**Danio rerio ugt1ab (glucuronosyltransferase)**

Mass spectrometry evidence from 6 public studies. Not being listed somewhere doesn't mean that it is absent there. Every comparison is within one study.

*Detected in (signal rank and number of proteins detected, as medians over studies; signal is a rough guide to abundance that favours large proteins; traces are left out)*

- liver: no. 110 of 3000 (2 studies, 100 to 120)
- gut: no. 250 of 480 (1 study)
- larval trunk: no. 1200 of 5700 (1 study)
- larva: no. 3400 of 6000 (1 study)
- embryo: no. 4000 of 7700 (1 study)